# Oryza sativa Probable mitochondrial import receptor subunit TOM20 (TOM20)

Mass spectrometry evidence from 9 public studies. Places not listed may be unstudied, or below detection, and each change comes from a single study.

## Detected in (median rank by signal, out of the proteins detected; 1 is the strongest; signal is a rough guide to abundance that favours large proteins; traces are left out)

anther: rank 550 of 1700 (1 study)
cultured cells: rank 670 of 1900 (1 study)
shoot (Oryza sativa with Rhizoctonia solani): rank 1500 of 4300 (1 study)
seed: rank 2000 of 6000 (1 study)
shoot: rank 1700 of 4300 (1 study)
leaf: rank 2900 of 7500 (5 studies, 350 to 3400)
seedling: rank 2300 of 4200 (1 study)

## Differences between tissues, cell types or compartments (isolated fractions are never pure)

seed vs leaf — Oryza sativa — 1.9× higher (n=3)